PRDX4, thioredoxin-dependent peroxiredoxin, Equus caballus

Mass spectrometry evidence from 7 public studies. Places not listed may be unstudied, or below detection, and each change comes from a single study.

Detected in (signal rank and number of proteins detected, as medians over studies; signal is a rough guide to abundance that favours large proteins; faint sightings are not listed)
myofibroblasts | rank 330 of 3200 (1 study)
left atrium | rank 350 of 3100 (3 studies, 190 to 2300)
articular cartilage | rank 540 of 3000 (1 study)
left ventricle | rank 1100 of 3600 (2 studies, 310 to 1900)
right atrium | rank 1200 of 3900 (2 studies, 320 to 2100)
deep digital flexor tendon | rank 1500 of 3900 (1 study)
endometrium | rank 1100 of 2000 (1 study)
common digital extensor tendon | rank 1700 of 3800 (1 study)
superficial digital flexor tendon | rank 2200 of 4600 (1 study)
right ventricle | rank 2300 of 4600 (1 study)